== Sus scrofa Delta(14)-sterol reductase isoform 1 (TM7SF2) [A0A480QTI0] ==

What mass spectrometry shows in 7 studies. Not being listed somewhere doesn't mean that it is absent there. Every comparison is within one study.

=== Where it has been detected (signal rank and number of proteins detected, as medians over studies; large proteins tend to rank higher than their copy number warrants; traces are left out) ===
• liver [#720 of 3700 (2 studies, 620 to 820)]
• longissimus dorsi muscle [#1000 of 5100 (1 study)]
• pituitary gland [#1800 of 6400 (1 study)]
• pancreas [#2000 of 6900 (1 study)]
• anterior pituitary cells [#3800 of 6400 (1 study)]
• pancreatic ductal organoids [#4600 of 8300 (1 study)]

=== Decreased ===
• longissimus dorsi muscle of large-body Lijiang pigs | 6 months vs 0 months old, large-body Lijiang pigs | 5.2x (n=3)